Coatomer subunit delta (VITISV_008875), Vitis vinifera

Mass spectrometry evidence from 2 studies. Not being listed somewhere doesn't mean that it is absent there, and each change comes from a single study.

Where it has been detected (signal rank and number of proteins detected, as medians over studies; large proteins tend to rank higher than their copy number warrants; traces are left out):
leaf petiole (Vitis vinifera with Grapevine red blotch virus)  no. 430 of 4000 (1 study)
leaf petiole  no. 540 of 3900 (1 study)
berry skin  no. 290 of 1000 (1 study)
berry skin (Vitis vinifera with Vitis berlandieri with Vitis riparia)  no. 340 of 1000 (1 study)
young leaf (Vitis vinifera with Grapevine red blotch virus)  no. 590 of 2400 (1 study)
young leaf  no. 610 of 2400 (1 study)
berry skin (Vitis vinifera with Vitis labrusca)  no. 370 of 820 (1 study)
leaf (Vitis vinifera with Grapevine red blotch virus)  no. 1000 of 3000 (1 study)
leaf  no. 1200 of 2900 (1 study)